## glyA1 – Serine hydroxymethyltransferase 1 in Mycobacterium tuberculosis

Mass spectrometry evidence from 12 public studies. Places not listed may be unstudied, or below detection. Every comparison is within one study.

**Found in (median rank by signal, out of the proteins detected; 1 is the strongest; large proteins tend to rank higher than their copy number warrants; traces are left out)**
cultured cells | #170 of 2000 (11 studies, middle half 120 to 240)

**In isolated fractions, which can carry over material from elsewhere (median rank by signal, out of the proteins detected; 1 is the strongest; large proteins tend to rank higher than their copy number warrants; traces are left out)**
cultured cells, culture medium | #170 of 760 (2 studies, 140 to 200)

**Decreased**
culture filtrate of Mycobacterium tuberculosis clinical isolate S169 cultures; acid stress pH 4.5 vs pH 6.5: 9.6-fold (n=3)